TXNL1 Thioredoxin-like protein 1, Macaca mulatta

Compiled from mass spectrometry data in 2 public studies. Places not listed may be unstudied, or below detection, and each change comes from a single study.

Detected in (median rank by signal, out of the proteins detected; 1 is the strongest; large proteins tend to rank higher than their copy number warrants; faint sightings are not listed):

stomach [no. 740 of 6600 (1 study)]
pancreas [no. 710 of 5300 (1 study)]
thymus [no. 860 of 6800 (1 study)]
pituitary gland [no. 960 of 7200 (1 study)]
adrenal gland [no. 990 of 7100 (1 study)]
skin of back [no. 890 of 5300 (1 study)]
supramarginal gyrus [no. 1100 of 6200 (1 study)]
hippocampus [no. 1000 of 5800 (1 study)]
primary visual cortex [no. 500 of 1200 (1 study)]
ovary [no. 960 of 4400 (1 study)]
spleen [no. 1200 of 6400 (1 study)]
femoral artery [no. 900 of 3500 (1 study)]
entorhinal cortex [no. 560 of 1300 (1 study)]
carotid artery [no. 1000 of 4500 (1 study)]
uterus [no. 1100 of 4800 (1 study)]
cecum [no. 1300 of 6500 (1 study)]
hypothalamus [no. 1200 of 6100 (1 study)]
kidney [no. 1300 of 5900 (1 study)]
aortic arch [no. 1200 of 4800 (1 study)]
superior temporal gyrus [no. 1400 of 6000 (1 study)]
dorsolateral prefrontal cortex [no. 590 of 1100 (1 study)]
frontal pole [no. 1400 of 6000 (1 study)]
thyroid gland [no. 1300 of 5000 (1 study)]
fallopian tube [no. 1500 of 6400 (1 study)]
liver [no. 1400 of 4900 (1 study)]
femoral vein [no. 1200 of 3300 (1 study)]
skeletal muscle [no. 970 of 2000 (1 study)]
facial skin [no. 1300 of 3400 (1 study)]
duodenum [no. 1700 of 5900 (1 study)]
lung [no. 2000 of 6200 (1 study)]
heart [no. 2100 of 3300 (1 study)]